**Homo sapiens TRIQK – Triple QxxK/R motif-containing protein**

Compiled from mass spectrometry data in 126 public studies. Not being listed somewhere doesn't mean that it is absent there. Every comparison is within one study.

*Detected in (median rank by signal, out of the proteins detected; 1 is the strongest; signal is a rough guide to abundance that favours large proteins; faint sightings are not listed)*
- rectal cancer — #810 of 4000 (1 study)
- prostate cancer organoids — #1100 of 7100 (1 study)
- pancreas — #1400 of 5400 (4 studies, 700 to 1700)
- HT-29 cells — #1900 of 9400 (2 studies, 1500 to 2300)
- platelets — #1200 of 3800 (2 studies, 460 to 2000)
- cultured adipocytes — #1600 of 6000 (1 study)
- brain organoids (Homo sapiens with Oropouche virus) — #1500 of 5200 (1 study)
- Merkel cell carcinoma xenograft tumor (Homo sapiens with Mus musculus) — #2200 of 11000 (1 study)
- PC-3 cells — #1900 of 7200 (4 studies, 1300 to 4700)
- iPSC-derived midbrain dopaminergic neurons — #1900 of 6800 (2 studies, 500 to 3300)
- DAOY cells — #2100 of 7000 (1 study)
- prostate cancer cells — #2500 of 9600 (1 study)
- exocrine pancreas — #1900 of 5800 (2 studies, 300 to 3600)
- 22Rv1 cells — #1900 of 5800 (2 studies, 1200 to 2700)
- liver — #2000 of 5600 (5 studies, 1300 to 3500)
- articular chondrocytes — #2200 of 7200 (1 study)
- pericytes (Homo sapiens with Severe acute respiratory syndrome coronavirus 2) — #2200 of 6500 (1 study)
- pericytes (Homo sapiens with Human immunodeficiency virus 1 with Severe acute respiratory syndrome coronavirus 2) — #2200 of 6500 (1 study)
- NCI-H2030 cells — #2200 of 6200 (1 study)
- pancreatic β-like cell spheroids — #1400 of 2400 (1 study)
- PSN1 cells — #2800 of 8900 (1 study)
- LPS141 cells — #2400 of 6600 (1 study)
- hepatocytes — #1800 of 3900 (2 studies, 1700 to 2000)
- SK-MEL-2 cells — #2500 of 6600 (1 study)
- bone marrow plasma cells — #1700 of 2800 (1 study)
- heart — #2100 of 4200 (1 study)
- adrenal gland — #2600 of 6300 (1 study)
- temporal cortex — #2400 of 5300 (1 study)
- OV231 cells — #2800 of 7200 (1 study)
- blood neutrophils — #2000 of 3500 (2 studies, 1600 to 2300)
- H441 cells — #3000 of 7700 (2 studies, 2600 to 3400)
- exocrine pancreas parenchyma — #2600 of 5900 (1 study)
- MV4-11 cells — #3100 of 8100 (2 studies, 2800 to 3400)
- dermal fibroblasts — #2700 of 6100 (4 studies, 2100 to 3700)
- intermediate monocytes — #2200 of 4100 (1 study)
- neural progenitor cells — #3000 of 7500 (2 studies, 2400 to 3700)
- iPSC-derived astrocytes — #2900 of 6900 (2 studies, 1600 to 4300)
- OVCAR-3 cells — #3300 of 8700 (2 studies, 2200 to 4500)
- pericytes — #3000 of 6500 (1 study)
- microglia — #3100 of 7200 (1 study)
- breast tumor — #3000 of 6700 (1 study)
- Ramos cells — #3100 of 6800 (1 study)
- cholangiocytes — #3200 of 7500 (1 study)
- BLM cells — #3300 of 7700 (1 study)
- synovial fibroblasts — #2900 of 6000 (1 study)
- astrocytes (Homo sapiens with Severe acute respiratory syndrome coronavirus 2) — #2800 of 5600 (1 study)
- SK-MEL-147 cells — #3500 of 8000 (1 study)
- liver metastasis — #3300 of 7000 (1 study)
- iPSC-derived cortical neurons — #2900 of 5500 (2 studies, 2800 to 3000)
- astrocytes — #2900 of 5600 (1 study)
- astrocytes (Homo sapiens with Human immunodeficiency virus 1 with Severe acute respiratory syndrome coronavirus 2) — #3000 of 5600 (1 study)
- NCI-H1975 cells — #3700 of 7900 (1 study)
- TT cells — #3800 of 8100 (1 study)
- liver spheroids — #3300 of 5900 (1 study)
- T-REx-293 cells — #4100 of 8900 (1 study)
- bone marrow mesenchymal stromal cells — #3000 of 4800 (2 studies, 2500 to 3600)
- HEK293T cells — #4400 of 9800 (2 studies, 3400 to 5400)
- pancreatic islets — #3700 of 6900 (1 study)
- iPSC-derived cardiomyocytes — #4700 of 11000 (1 study)
- ovarian tumor — #4300 of 8900 (1 study)
- HT-1080 cells — #3200 of 5000 (1 study)
- prefrontal cortex — #4300 of 8500 (1 study)
- melanoma — #3600 of 6100 (2 studies, 2500 to 4700)
- aortic smooth muscle cells — #3400 of 5300 (1 study)
- MCF7 cells — #3900 of 7000 (6 studies, 670 to 5700)
- intestinal organoid monolayers (Homo sapiens with microbial community) — #3700 of 6300 (1 study)
- Jurkat cells — #4100 of 7500 (3 studies, 3200 to 4900)
- medulloblastoma — #4300 of 8200 (1 study)
- SNU-387 cells — #3800 of 6300 (2 studies, 2700 to 4900)
- pancreatic neuroendocrine neoplasm — #4000 of 7000 (1 study)
- OV81.2 cells — #4000 of 7200 (1 study)
- medulloblastoma tumor — #4300 of 8300 (1 study)
- K562 cells — #4000 of 7000 (3 studies, 3800 to 4800)
- proximal tubular epithelial cells — #3900 of 6400 (1 study)
- PEO1 cells — #3900 of 6300 (1 study)
- MDA-MB-231 cells — #4800 of 9300 (3 studies, 4700 to 6000)
- AML cells — #4100 of 6600 (1 study)
- SU.86.86 cells — #4500 of 7900 (1 study)
- HCT116 cells — #4600 of 8300 (1 study)
- HAP1 cells — #4800 of 8600 (3 studies, 3500 to 4900)
- mesenchymal stem cells — #4700 of 7500 (1 study)
- HMy2.C1R cells — #4900 of 7700 (1 study)
- HepG2 cells — #5000 of 7800 (5 studies, 2900 to 5400)
- Huh7 cells (Homo sapiens with MERS coronavirus) — #4700 of 6900 (1 study)
- COR-L24 cells — #5700 of 8500 (1 study)
- iPSC-derived neural cells — #5700 of 8300 (1 study)
- glioblastoma — #5700 of 8300 (2 studies, 4400 to 7000)
- IMR-90 cells — #5700 of 8100 (1 study)
- KYSE-270 cells — #5700 of 8300 (1 study)
- trophectoderm-like cells — #5900 of 8600 (1 study)
- lung — #6000 of 8800 (1 study)

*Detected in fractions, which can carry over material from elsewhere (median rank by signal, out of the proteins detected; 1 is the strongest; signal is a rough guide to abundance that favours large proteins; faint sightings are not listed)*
- A549 cells, early endosomes (Homo sapiens with Influenza A virus) — #2100 of 7400 (1 study)

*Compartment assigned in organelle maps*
- endoplasmic reticulum — liver, SGBS adipocytes
- nucleus (UniProt gives endoplasmic reticulum) — HEK293 cells

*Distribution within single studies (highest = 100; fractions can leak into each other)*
- prostate cancer cell lines 100, thyroid cancer cells 72, biliary tract cancer cell lines 69, kidney cancer cell lines 64, down to haematopoietic and lymphoid cancer cell lines 23
- MCF7 cells 100, HCC70 cells 63, LCC2 cells 62, HCC1569 cells 60, down to HCC1187 cells 43
- HCC1419 cells 100, MCF7 cells 70, T47D cells 43, HCC1143 cells 40, down to CAL-51 cells 33
- TT cells 100, SU.86.86 cells 60, COR-L24 cells 36, KYSE-270 cells 24
- SK-N-AS cells 100, Jurkat cells 45
- MCF7 cells 100, LPS141 cells 40, NCI-H2030 cells 36, SK-MEL-2 cells 35, down to Jurkat cells 15

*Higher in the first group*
- surgically resected breast tissue from patients with triple-negative breast cancer | triple-negative breast tumor vs matched adjacent non-tumor tissue | 1.8x (n=9)
- human HEK293T cells | chronic heat stress 39 °C for 4 days vs 37 °C, wild type | 1.9x (n=3)
- human HEK293T cells | chronic heat stress 39 °C for 1 day vs 37 °C, Hsp90α knockout | 1.7x (n=3)
- human HEK293T cells | chronic heat stress 39 °C for 4 days vs 37 °C, Hsp90α knockout | 1.9x (n=3)
- human HEK293T cells | chronic heat stress 39 °C for 1 day vs 37 °C, Hsp90β knockout | 1.6x (n=3)
- human HEK293T cells | chronic heat stress 39 °C for 4 days vs 37 °C, Hsp90β knockout | 1.9x (n=3)
- human HL-60 clone 15 cells | sodium butyrate (0.5 mM, 5 days) vs undifferentiated | 1.7x (n=4)
- preterm infant-derived intestinal epithelial organoid monolayers | live pathobiont cocktail (24 h) vs no treatment | 1.6x (n=3)
- human induced pluripotent stem cells differentiated into keratinocytes in culture | day 17 of differentiation vs day 0 | 1.8x (n=5)
- human Ff-I01 iPSCs differentiated into hepatocyte-like cells in 2D culture | day 4 of differentiation vs day 0 iPSCs | 3.1x (n=2)
- human Ff-I01 iPSCs differentiated into hepatocyte-like cells in 2D culture | day 7 of differentiation vs day 0 iPSCs | 4.7x (n=3)
- human Ff-I01 iPSCs differentiated into hepatocyte-like cells in 2D culture | day 9 of differentiation vs day 0 iPSCs | 4x (n=3)
- human Ff-I01 iPSCs differentiated into hepatocyte-like cells in 2D culture | day 11 of differentiation vs day 0 iPSCs | 5.6x (n=3); this study has 3 more such comparisons
- FACS-sorted green-labelled human M1B26 cells (transformed MCF10A derivative) vs FACS-sorted red-labelled human MCF10A breast epithelial cells | transformed M1B26 cells vs MCF10A cells | 1.9x (n=5)
- human MCF7 breast cancer cells | long-term estrogen deprivation vs parental regular medium | 11x (n=3)
- human PC3 prostate cancer cells vs human RWPE-1 benign prostate epithelial cells | PC3 prostate cancer cells vs benign RWPE-1 cells, both in MEM | 2.9x (n=3)
- human ReNcell neural stem cells differentiated into neurons | day 3 vs day 0 of neuronal induction, 2D culture | 1.4x (n=2)
- human ReNcell neural stem cells differentiated into neurons | day 8 vs day 0 of neuronal induction, 2D culture | 1.7x (n=2)
- human ReNcell neural stem cells differentiated into neurons | day 18 vs day 0 of neuronal induction, 2D culture | 1.6x (n=2)
- human ReNcell neural stem cells differentiated into neurons | day 3 vs day 0 of neuronal induction, 3D culture | 1.6x (n=2); this study has 2 more such comparisons
- in vitro differentiated human SGBS adipocytes | 10 µM TBBPA vs DMSO (8 days) | 2x (n=4)

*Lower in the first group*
- primary B cells isolated from human peripheral blood and cultured | EBV infection (2 days) vs uninfected | 1.4x (n=3)
- primary B cells isolated from human peripheral blood and cultured | EBV infection (4 days) vs uninfected | 1.7x (n=3)
- human HCT116 colorectal cancer cells | BRG1 knockout after 8 months vs early time point | 1.6x (n=2)
- human induced pluripotent stem cells 201B7 vs human dermal fibroblasts HDF1388 in culture | iPSC 201B7 vs parental dermal fibroblasts | 1.9x (n=3)
- human induced pluripotent stem cell-derived retinal pigment epithelium monolayers | 48 h after enzymatic dissociation vs undissociated monolayer | 1.6x (n=3)
- human SK-N-BE2 neuroblastoma cells | VZV infection (48 h) vs uninfected | 1.5x (n=12)

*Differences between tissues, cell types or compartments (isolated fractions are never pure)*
- human neural stem cells | nucleus vs whole cell input | 1.8x higher (n=4)
- Homo sapiens | fibroblast-like synoviocytes vs mesenchymal stromal cells | 1.9x higher (n=5)